## flhE (Flagellar protein FlhE), Escherichia coli [P76297]

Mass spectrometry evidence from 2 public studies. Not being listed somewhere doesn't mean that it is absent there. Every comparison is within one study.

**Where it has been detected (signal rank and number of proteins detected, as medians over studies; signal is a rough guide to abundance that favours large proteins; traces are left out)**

- biofilm — no. 1700 of 2500 (1 study)

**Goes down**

- Escherichia coli BW25113 cells grown in Mueller Hinton broth, exponential phase; tolC ybjP double deletion vs wild type, exponential phase: quantified only in WT exponential (n=3)
- Escherichia coli BW25113 cells grown in Mueller Hinton broth, stationary phase; tolC ybjP double deletion vs wild type, stationary phase: quantified only in WT stationary (n=3)